Title: Tctn1, Tectonic-1, Mus musculus

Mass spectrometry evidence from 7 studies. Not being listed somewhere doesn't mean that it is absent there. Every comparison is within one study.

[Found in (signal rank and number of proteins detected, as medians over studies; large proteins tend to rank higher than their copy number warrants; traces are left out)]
- thoracic aorta | rank 3400 of 7900 (1 study)
- brain endothelial cells | rank 3900 of 7200 (1 study)
- podocytes | rank 4100 of 7400 (1 study)
- retina | rank 4400 of 7500 (2 studies, 4300 to 4600)

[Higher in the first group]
- 32 °C vs 37 °C, both in 350 mOsm/l medium [quiescent primary lung fibroblasts from mice, grown to confluence in culture]: 1.7× (n=2)

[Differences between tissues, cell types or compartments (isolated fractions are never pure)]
- MoVes vs small EVs [extracellular vesicles from mouse 4T1 breast cancer cells]: 4.8× higher (n=3)
- MoVes vs large EVs [extracellular vesicles from mouse 4T1 breast cancer cells]: 2.3× higher (n=3)